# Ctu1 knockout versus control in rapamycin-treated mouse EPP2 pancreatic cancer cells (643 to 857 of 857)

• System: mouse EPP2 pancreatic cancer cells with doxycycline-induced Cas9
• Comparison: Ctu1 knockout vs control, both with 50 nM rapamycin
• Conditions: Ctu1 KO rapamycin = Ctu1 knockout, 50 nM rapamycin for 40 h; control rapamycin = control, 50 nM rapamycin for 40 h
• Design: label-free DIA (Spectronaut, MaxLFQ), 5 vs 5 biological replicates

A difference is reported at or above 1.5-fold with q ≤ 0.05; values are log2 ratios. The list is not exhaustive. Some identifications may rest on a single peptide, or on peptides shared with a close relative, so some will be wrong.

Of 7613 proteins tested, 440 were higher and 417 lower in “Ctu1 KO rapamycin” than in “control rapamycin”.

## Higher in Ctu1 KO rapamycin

| Gene name | Accession | Name | Log2 fold change | Consistent replicates |
| --- | --- | --- | --- | --- |
| Wdcp | Q6NV72 | WD repeat and coiled-coil-containing protein | +0.7 | 5/5 |
| Ano6 | Q6P9J9 | Anoctamin-6 | +0.7 | 5/5 |
| Dpysl3 | Q62188 | Dihydropyrimidinase-related protein 3 | +0.7 | 5/5 |
| Serpinb1a | Q9D154 | Leukocyte elastase inhibitor A | +0.7 | 5/5 |
| Osbpl8 | B9EJ86 | Oxysterol-binding protein-related protein 8 | +0.7 | 5/5 |
| Mindy1 | Q76LS9 | Ubiquitin carboxyl-terminal hydrolase MINDY-1 | +0.7 | 5/5 |
| Tmem120a | Q8C1E7 | Transmembrane protein 120A | +0.7 | 5/5 |
| Ccdc9b | A3KGF9 | Coiled-coil domain-containing protein 9B | +0.7 | 5/5 |
| Ak3 | Q9WTP7 | GTP:AMP phosphotransferase AK3, mitochondrial | +0.7 | 5/5 |
| Fbxl20 | Q9CZV8 | F-box/LRR-repeat protein 20 | +0.7 | 5/5 |
| Pptc7 | Q6NVE9 | Protein phosphatase PTC7 homolog | +0.7 | 5/5 |
| Itm2b | O89051 | Integral membrane protein 2B | +0.6 | 5/5 |
| Mtarc2 | Q922Q1 | Mitochondrial amidoxime reducing component 2 | +0.6 | 5/5 |
| Araf | P04627 | Serine/threonine-protein kinase A-Raf | +0.6 | 5/5 |
| Psat1 | Q99K85 | Phosphoserine aminotransferase | +0.6 | 5/5 |
| Dnm2 | P39054 | Dynamin-2 | +0.6 | 5/5 |
| Prkab2 | Q6PAM0 | 5'-AMP-activated protein kinase subunit beta-2 | +0.6 | 5/5 |
| Igfbp4 | P47879 | Insulin-like growth factor-binding protein 4 | +0.6 | 5/5 |
| Actn1 | Q7TPR4 | Alpha-actinin-1 | +0.6 | 4/5 |
| Pdlim5 | Q8CI51 | PDZ and LIM domain protein 5 | +0.6 | 5/5 |
| Tyk2 | Q9R117 | Non-receptor tyrosine-protein kinase TYK2 | +0.6 | 5/5 |
| Dpy19l1 | A6X919 | Protein C-mannosyl-transferase DPY19L1 | +0.6 | 5/5 |
| Phldb1 | Q6PDH0 | Pleckstrin homology-like domain family B member 1 | +0.6 | 5/5 |
| Map3k6 | Q9WTR2 | Mitogen-activated protein kinase kinase kinase 6 | +0.6 | 5/5 |
| Fndc3b | Q6NWW9 | Fibronectin type III domain-containing protein 3B | +0.6 | 5/5 |
| Gmppa | Q922H4 | Mannose-1-phosphate guanylyltransferase regulatory subunit alpha | +0.6 | 5/5 |
| Aldh6a1 | Q9EQ20 | Methylmalonate-semialdehyde/malonate-semialdehyde dehydrogenase [acylating], mitochondrial | +0.6 | 5/5 |
| Clptm1l | Q8BXA5 | Lipid scramblase CLPTM1L | +0.6 | 5/5 |
| Wdr1 | O88342 | WD repeat-containing protein 1 | +0.6 | 5/5 |
| Rnf121 | Q8R1Z9 | E3 ubiquitin ligase Rnf121 | +0.6 | 5/5 |
| Plxna2 | P70207 | Plexin-A2 | +0.6 | 5/5 |
| Pofut2 | Q8VHI3 | GDP-fucose protein O-fucosyltransferase 2 | +0.6 | 5/5 |
| Pccb | Q99MN9 | Propionyl-CoA carboxylase beta chain, mitochondrial | +0.6 | 5/5 |
| Ptrh1 | Q8BW00 | Probable peptidyl-tRNA hydrolase | +0.6 | 5/5 |
| Idua | P48441 | Alpha-L-iduronidase | +0.6 | 4/4 |
| Sik2 | Q8CFH6 | Serine/threonine-protein kinase SIK2 | +0.6 | 5/5 |
| Ifi204 | P0DOV2 | Interferon-activable protein 204 | +0.6 | 5/5 |
| Itprip | Q3TNL8 | Inositol 1,4,5-trisphosphate receptor-interacting protein | +0.6 | 5/5 |
| Wdr7 | Q920I9 | WD repeat-containing protein 7 | +0.6 | 5/5 |
| Ehd2 | Q8BH64 | EH domain-containing protein 2 | +0.6 | 5/5 |
| Arfgef2 | A2A5R2 | Brefeldin A-inhibited guanine nucleotide-exchange protein 2 | +0.6 | 5/5 |
| Rexo2 | Q9D8S4 | Oligoribonuclease, mitochondrial | +0.6 | 5/5 |
| Tecpr1 | Q80VP0 | Tectonin beta-propeller repeat-containing protein 1 | +0.6 | 5/5 |
| Sipa1l3 | G3X9J0 | Signal-induced proliferation-associated 1-like protein 3 | +0.6 | 5/5 |
| Mlkl | Q9D2Y4 | Mixed lineage kinase domain-like protein | +0.6 | 5/5 |
| Rhoq | Q8R527 | Rho-related GTP-binding protein RhoQ | +0.6 | 5/5 |
| Ahcyl2 | Q68FL4 | Putative adenosylhomocysteinase 3 | +0.6 | 5/5 |
| Sgpl1 | Q8R0X7 | Sphingosine-1-phosphate lyase 1 | +0.6 | 5/5 |
| Ndrg1 | Q62433 | Protein NDRG1 | +0.6 | 5/5 |
| Fmnl1 | Q9JL26 | Formin-like protein 1 | +0.6 | 5/5 |
| Akr1c18 | Q8K023 | Aldo-keto reductase family 1 member C18 | +0.6 | 5/5 |
| Atg14 | Q8CDJ3 | Beclin 1-associated autophagy-related key regulator | +0.6 | 5/5 |
| Nsun7 | Q14AW5 | Putative methyltransferase NSUN7 | +0.6 | 5/5 |
| Mief1 | Q8BGV8 | Mitochondrial dynamics protein MID51 | +0.6 | 5/5 |
| Prune2 | Q52KR3 | Protein prune homolog 2 | +0.6 | 5/5 |
| Evc | P57680 | EvC complex member EVC | +0.6 | 5/5 |
| Akr1b8 | P45377 | Aldose reductase-related protein 2 | +0.6 | 5/5 |
| Nipsnap3b | Q9CQE1 | Protein NipSnap homolog 3B | +0.6 | 4/5 |
| Sh3kbp1 | Q8R550 | SH3 domain-containing kinase-binding protein 1 | +0.6 | 5/5 |
| Fam83g | Q5SWY7 | Protein FAM83G | +0.6 | 4/5 |
| Lnpep | Q8C129 | Leucyl-cystinyl aminopeptidase | +0.6 | 5/5 |
| Prkag2 | Q91WG5 | 5'-AMP-activated protein kinase subunit gamma-2 | +0.6 | 5/5 |
| Crat | P47934 | Carnitine O-acetyltransferase | +0.6 | 5/5 |
| Fam114a1 | Q9D281 | Protein Noxp20 | +0.6 | 5/5 |
| Flna | Q8BTM8 | Filamin-A | +0.6 | 5/5 |
| Tln2 | Q71LX4 | Talin-2 | +0.6 | 5/5 |
| Ppp3ca | P63328 | Protein phosphatase 3 catalytic subunit alpha | +0.6 | 5/5 |
| Snx30 | Q8CE50 | Sorting nexin-30 | +0.6 | 5/5 |
| Abhd16a | Q9Z1Q2 | Phosphatidylserine lipase ABHD16A | +0.6 | 5/5 |
| Brox | Q8K2Q7 | BRO1 domain-containing protein BROX | +0.6 | 5/5 |
| Myh9 | Q8VDD5 | Myosin-9 | +0.6 | 5/5 |
| Hgsnat | Q3UDW8 | Heparan-alpha-glucosaminide N-acetyltransferase | +0.6 | 5/5 |
| Amdhd2 | Q8JZV7 | N-acetylglucosamine-6-phosphate deacetylase | +0.6 | 5/5 |
| Fabp3 | P11404 | Fatty acid-binding protein, heart | +0.6 | 5/5 |
| Helz2 | E9QAM5 | 3'-5' exoribonuclease HELZ2 | +0.6 | 4/5 |
| Acot9 | Q9R0X4 | Acyl-coenzyme A thioesterase 9, mitochondrial | +0.6 | 5/5 |
| Sec24d | Q6NXL1 | Sec24 related gene family, member D (S. cerevisiae) | +0.6 | 5/5 |
| Tgfbrap1 | Q3UR70 | Transforming growth factor-beta receptor-associated protein 1 | +0.6 | 5/5 |
| Rufy1 | Q8BIJ7 | RUN and FYVE domain-containing protein 1 | +0.6 | 5/5 |
| Prss23 | Q9D6X6 | Serine protease 23 | +0.6 | 5/5 |
| Amacr | O09174 | Alpha-methylacyl-CoA racemase | +0.6 | 5/5 |
| Nudt17 | Q9CWD3 | m7GpppN-mRNA hydrolase NUDT17 | +0.6 | 5/5 |
| Lgals8 | Q9JL15 | Galectin-8 | +0.6 | 5/5 |
| Galk2 | Q68FH4 | N-acetylgalactosamine kinase | +0.6 | 5/5 |
| Mtch2 | Q791V5 | Mitochondrial carrier homolog 2 | +0.6 | 4/5 |
| Vps50 | Q8CI71 | Syndetin | +0.6 | 5/5 |
| Cthrc1 | Q9D1D6 | Collagen triple helix repeat-containing protein 1 | +0.6 | 5/5 |
| Lpgat1 | Q91YX5 | Acyl-CoA:lysophosphatidylglycerol acyltransferase 1 | +0.6 | 5/5 |
| Dnmbp | Q6TXD4 | Dynamin-binding protein | +0.6 | 5/5 |
| Vcl | Q64727 | Vinculin | +0.6 | 5/5 |
| Klf3 | Q60980 | Krueppel-like factor 3 | +0.6 | 5/5 |
| Tmem230 | Q8CIB6 | Transmembrane protein 230 | +0.6 | 5/5 |
| Acox1 | Q9R0H0 | Peroxisomal acyl-coenzyme A oxidase 1 | +0.6 | 5/5 |
| Rhob | P62746 | Rho-related GTP-binding protein RhoB | +0.6 | 5/5 |
| Ugp2 | Q91ZJ5 | UTP--glucose-1-phosphate uridylyltransferase | +0.6 | 5/5 |
| Mast4 | Q811L6 | Microtubule-associated serine/threonine-protein kinase 4 | +0.6 | 5/5 |
| Flnb | Q80X90 | Filamin-B | +0.6 | 4/5 |
| Yipf4 | Q8C407 | Protein YIPF4 | +0.6 | 5/5 |
| Inf2 | Q0GNC1 | Inverted formin-2 | +0.6 | 5/5 |
| Vezt | Q3ZK22 | Vezatin | +0.6 | 5/5 |
| Casp1 | P29452 | Caspase-1 | +0.6 | 5/5 |
| Mecp2 | Q9Z2D6 | Methyl-CpG-binding protein 2 | +0.6 | 5/5 |
| Gmppb | Q8BTZ7 | Mannose-1-phosphate guanylyltransferase catalytic subunit beta | +0.6 | 5/5 |
| Kdsr | Q6GV12 | 3-ketodihydrosphingosine reductase | +0.6 | 5/5 |
| REFSEQ:XP_585019 | REFSEQ:XP_585019 | taurus) similar to afamin | +0.6 | 5/5 |
| Entpd5 | Q9WUZ9 | Ectonucleoside triphosphate diphosphohydrolase 5 | +0.6 | 4/5 |
| Cds2 | Q99L43 | Phosphatidate cytidylyltransferase 2 | +0.6 | 4/5 |
| Cap1 | P40124 | Adenylyl cyclase-associated protein 1 | +0.6 | 5/5 |
| Dnaaf9 | Q7TT23 | Dynein axonemal assembly factor 9 | +0.6 | 5/5 |
| Cdk20 | Q9JHU3 | Cyclin-dependent kinase 20 | +0.6 | 5/5 |
| Arel1 | Q8CHG5 | Apoptosis-resistant E3 ubiquitin protein ligase 1 | +0.6 | 5/5 |
| Tuba1c | P68373 | Tubulin alpha-1C chain | +0.6 | 5/5 |
| Krt19 | P19001 | Keratin, type I cytoskeletal 19 | +0.6 | 5/5 |
| Mknk1 | O08605 | MAP kinase-interacting serine/threonine-protein kinase 1 | +0.6 | 5/5 |
| Tgfbr3 | O88393 | Transforming growth factor beta receptor type 3 | +0.6 | 4/5 |
| Wdsub1 | Q9D0I6 | WD repeat, SAM and U-box domain-containing protein 1 | +0.6 | 4/5 |
| B3glct | Q8BHT6 | Beta-1,3-glucosyltransferase | +0.6 | 5/5 |
| Rai14 | Q9EP71 | Ankycorbin | +0.6 | 5/5 |
| Csrp1 | P97315 | Cysteine and glycine-rich protein 1 | +0.6 | 5/5 |

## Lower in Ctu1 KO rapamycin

| Gene | Accession | Protein name | Log2 fold change | Consistent replicates |
| --- | --- | --- | --- | --- |
| Prim1 | P20664 | DNA primase small subunit | -0.6 | 5/5 |
| Topbp1 | Q6ZQF0 | DNA topoisomerase 2-binding protein 1 | -0.6 | 5/5 |
| Eif1ax | Q8BMJ3 | Eukaryotic translation initiation factor 1A, X-chromosomal | -0.6 | 5/5 |
| Wbp4 | Q61048 | WW domain-binding protein 4 | -0.6 | 5/5 |
| Sbno2 | Q7TNB8 | Protein strawberry notch homolog 2 | -0.6 | 5/5 |
| 5430403G16Rik | D3Z5L4 | RIKEN cDNA 5430403G16 gene | -0.6 | 5/5 |
| Sirt1 | Q923E4 | NAD-dependent protein deacetylase sirtuin-1 | -0.6 | 5/5 |
| Znf24 | Q91VN1 | Zinc finger protein 24 | -0.6 | 5/5 |
| Ube2i | P63280 | SUMO-conjugating enzyme UBC9 | -0.6 | 5/5 |
| Senp6 | Q6P7W0 | Sentrin-specific protease 6 | -0.6 | 5/5 |
| Mtbp | Q8BJS8 | Mdm2-binding protein | -0.6 | 5/5 |
| Ice1 | E9Q286 | Little elongation complex subunit 1 | -0.6 | 5/5 |
| Mcm9 | Q2KHI9 | DNA helicase MCM9 | -0.6 | 5/5 |
| Zranb2 | Q9R020 | Zinc finger Ran-binding domain-containing protein 2 | -0.6 | 5/5 |
| Chtop | Q9CY57 | Chromatin target of PRMT1 protein | -0.6 | 5/5 |
| Obi1 | Q8K2Y0 | ORC ubiquitin ligase 1 | -0.6 | 5/5 |
| Lrrc42 | Q8R2U7 | Leucine-rich repeat-containing protein 42 | -0.6 | 5/5 |
| Trdmt1 | O55055 | tRNA (cytosine(38)-C(5))-methyltransferase | -0.6 | 5/5 |
| Dnaja1 | P63037 | DnaJ homolog subfamily A member 1 | -0.6 | 5/5 |
| Cdx2 | P43241 | Homeobox protein CDX-2 | -0.6 | 5/5 |
| Knl1 | Q66JQ7 | Outer kinetochore KNL1 complex subunit KNL1 | -0.6 | 5/5 |
| Greb1l | B9EJV3 | GREB1-like protein | -0.6 | 4/5 |
| Asf1b | Q9DAP7 | Histone chaperone ASF1B | -0.6 | 5/5 |
| Mvd | Q99JF5 | Diphosphomevalonate decarboxylase | -0.6 | 5/5 |
| Dusp11 | Q6NXK5 | RNA/RNP complex-1-interacting phosphatase | -0.6 | 5/5 |
| Abt1 | Q9QYL7 | Activator of basal transcription 1 | -0.6 | 5/5 |
| Znf638 | Q61464 | Zinc finger protein 638 | -0.6 | 5/5 |
| Per1 | O35973 | Period circadian protein homolog 1 | -0.6 | 5/5 |
| Ckap2 | Q3V1H1 | Cytoskeleton-associated protein 2 | -0.6 | 5/5 |
| Mdc1 | Q5PSV9 | Mediator of DNA damage checkpoint protein 1 | -0.6 | 5/5 |
| Pno1 | Q9CPS7 | RNA-binding protein PNO1 | -0.6 | 5/5 |
| Tra2b | P62996 | Transformer-2 protein homolog beta | -0.6 | 5/5 |
| Ncapg2 | Q6DFV1 | Condensin-2 complex subunit G2 | -0.6 | 5/5 |
| Nvl | Q9DBY8 | Nuclear valosin-containing protein-like | -0.6 | 5/5 |
| Zcchc4 | Q8BKW4 | rRNA N(6)-adenosine-methyltransferase ZCCHC4 | -0.6 | 5/5 |
| Nsd2 | Q8BVE8 | Histone-lysine N-methyltransferase NSD2 | -0.6 | 5/5 |
| Wdr76 | A6PWY4 | WD repeat-containing protein 76 | -0.6 | 5/5 |
| Pwwp3a | Q6DID5 | PWWP domain-containing DNA repair factor 3A | -0.6 | 5/5 |
| Hsf1 | P38532 | Heat shock factor protein 1 | -0.6 | 5/5 |
| Slc5a3 | Q9JKZ2 | Sodium/myo-inositol cotransporter | -0.6 | 5/5 |
| Cenpe | Q6RT24 | Centromere-associated protein E | -0.6 | 5/5 |
| Fbxo28 | Q8BIG4 | F-box only protein 28 | -0.6 | 5/5 |
| Rfx3 | P48381 | Transcription factor RFX3 | -0.6 | 5/5 |
| Kif22 | Q3V300 | Kinesin-like protein KIF22 | -0.6 | 5/5 |
| Cfap36 | Q8C6E0 | Cilia- and flagella-associated protein 36 | -0.6 | 5/5 |
| Pold2 | O35654 | DNA polymerase delta subunit 2 | -0.6 | 5/5 |
| Hivep3 | A2A884 | Transcription factor HIVEP3 | -0.6 | 5/5 |
| Mpg | Q04841 | DNA-3-methyladenine glycosylase | -0.6 | 5/5 |
| Arl5a | Q80ZU0 | ADP-ribosylation factor-like protein 5A | -0.6 | 5/5 |
| Cdca8 | Q8BHX3 | Borealin | -0.6 | 5/5 |
| Amd2/Amd1 | D3Z6H8 | S-adenosylmethionine decarboxylase proenzyme 2 | -0.6 | 4/4 |
| Q9CR55 | Q9CR55 | UPF0547 protein C16orf87 homolog | -0.6 | 5/5 |
| Ncapg | E9PWG6 | Non-SMC condensin I complex, subunit G | -0.6 | 5/5 |
| Dcaf13 | Q6PAC3 | DDB1- and CUL4-associated factor 13 | -0.6 | 5/5 |
| Trit1 | Q80UN9 | tRNA dimethylallyltransferase | -0.6 | 5/5 |
| Ess2 | O70279 | Splicing factor ESS-2 homolog | -0.6 | 4/5 |
| Atad2 | Q8CDM1 | ATPase family AAA domain-containing protein 2 | -0.6 | 5/5 |
| Tinf2 | Q9QXG9 | TERF1-interacting nuclear factor 2 | -0.6 | 5/5 |
| Vrk3 | Q8K3G5 | Serine/threonine-protein kinase VRK3 | -0.6 | 5/5 |
| Apcdd1 | Q3U128 | Protein APCDD1 | -0.6 | 5/5 |
| Mad2l1 | Q9Z1B5 | Mitotic spindle assembly checkpoint protein MAD2A | -0.6 | 5/5 |
| Coil | Q5SU73 | Coilin | -0.6 | 5/5 |
| Nap1l1 | P28656 | Nucleosome assembly protein 1-like 1 | -0.6 | 5/5 |
| Tdp2 | Q9JJX7 | Tyrosyl-DNA phosphodiesterase 2 | -0.6 | 5/5 |
| Sub1 | P11031 | Activated RNA polymerase II transcriptional coactivator p15 | -0.6 | 5/5 |
| Smarcad1 | Q04692 | SWI/SNF-related matrix-associated actin-dependent regulator of chromatin subfamily A containing DEAD/H box 1 | -0.6 | 5/5 |
| Gcc2 | Q8CHG3 | GRIP and coiled-coil domain-containing protein 2 | -0.6 | 5/5 |
| Kctd20 | Q8CDD8 | BTB/POZ domain-containing protein KCTD20 | -0.6 | 5/5 |
| Vav3 | Q9R0C8 | Guanine nucleotide exchange factor VAV3 | -0.6 | 5/5 |
| Cdc42ep1 | Q91W92 | Cdc42 effector protein 1 | -0.6 | 4/5 |
| Nsmce1 | Q9D720 | Non-structural maintenance of chromosomes element 1 homolog | -0.6 | 5/5 |
| Rcbtb2 | Q99LJ7 | RCC1 and BTB domain-containing protein 2 | -0.6 | 5/5 |
| Spry2 | Q9QXV8 | Protein sprouty homolog 2 | -0.6 | 5/5 |
| Utp3 | Q9JI13 | Something about silencing protein 10 | -0.6 | 5/5 |
| Mettl23 | A2AA28 | Histone-arginine methyltransferase METTL23 | -0.6 | 5/5 |
| Vsig10l | D3YZF7 | V-set and immunoglobulin domain-containing protein 10-like | -0.6 | 5/5 |
| Pole2 | O54956 | DNA polymerase epsilon subunit 2 | -0.6 | 5/5 |
| Kin | Q8K339 | DNA/RNA-binding protein KIN17 | -0.6 | 5/5 |
| Rpf2 | Q9JJ80 | Ribosome production factor 2 homolog | -0.6 | 5/5 |
| Cwc27 | Q3TKY6 | Spliceosome-associated protein CWC27 homolog | -0.6 | 5/5 |
| Ddx21 | Q9JIK5 | Nucleolar RNA helicase 2 | -0.6 | 5/5 |
| Nifk | Q91VE6 | MKI67 FHA domain-interacting nucleolar phosphoprotein | -0.6 | 5/5 |
| Sap30 | O88574 | Histone deacetylase complex subunit SAP30 | -0.6 | 4/5 |
| Mphosph6 | Q9D1Q1 | M-phase phosphoprotein 6 | -0.6 | 4/5 |
| Pibf1 | E9Q6K3 | Progesterone immunomodulatory binding factor 1 | -0.6 | 5/5 |
| Eed | Q921E6 | Polycomb protein EED | -0.6 | 5/5 |
| Fyttd1 | Q91Z49 | UAP56-interacting factor | -0.6 | 5/5 |
| Smn1 | P97801 | Survival motor neuron protein | -0.6 | 5/5 |
| Dus1l | Q8C2P3 | tRNA-dihydrouridine(16/17) synthase [NAD(P)(+)]-like | -0.6 | 5/5 |
| Otud5 | Q3U2S4 | OTU domain-containing protein 5 | -0.6 | 5/5 |
| Sfr1 | Q8BP27 | Swi5-dependent recombination DNA repair protein 1 homolog | -0.6 | 4/5 |
| Rbbp4 | Q60972 | Histone-binding protein RBBP4 | -0.6 | 5/5 |
| Erh | P84089 | Enhancer of rudimentary homolog | -0.6 | 5/5 |
| Shcbp1 | Q9Z179 | SHC SH2 domain-binding protein 1 | -0.6 | 5/5 |
| Ncapd3 | Q6ZQK0 | Condensin-2 complex subunit D3 | -0.6 | 5/5 |
| Mbtd1 | Q6P5G3 | MBT domain-containing protein 1 | -0.6 | 5/5 |